Title: Escherichia coli Acyl-CoA thioester hydrolase YbgC (ybgC)

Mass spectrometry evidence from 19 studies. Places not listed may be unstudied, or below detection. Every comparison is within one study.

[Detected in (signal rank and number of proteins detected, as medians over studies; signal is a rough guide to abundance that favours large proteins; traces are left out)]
- cultured cells: #1200 of 2200 (16 studies, middle half 1100 to 1600)
- cultured cells (Escherichia coli with Escherichia virus T7): #1600 of 2700 (1 study)

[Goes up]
- Escherichia coli ATCC 25922 grown to early stationary phase in Mueller-Hinton broth; nitroxoline-resistant mutant M10 vs wild type: 1.8× (n=4)

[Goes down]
- Escherichia coli K-12 cells; editing-deficient IleRS vs wild-type IleRS, both with clpB deletion and norvaline added: 1.8× (n=4)
- Escherichia coli K-12 MG1655 cells grown in MOPS glucose minimal medium; aerobic vs anaerobic growth, wild type: 3× (n=3)

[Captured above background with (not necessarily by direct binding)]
- photoaffinity probe streptavidin pull-downs from Escherichia coli K-12 lysate; phosphohistidine analog probe pull-down vs methyl control probe pull-down: quantified only in pHis analog probe (n=3)
- soluble lysate of Escherichia coli on Ni-NTA columns; Resc4 pull-down vs column without bait: quantified only in Resc4 bait (n=2)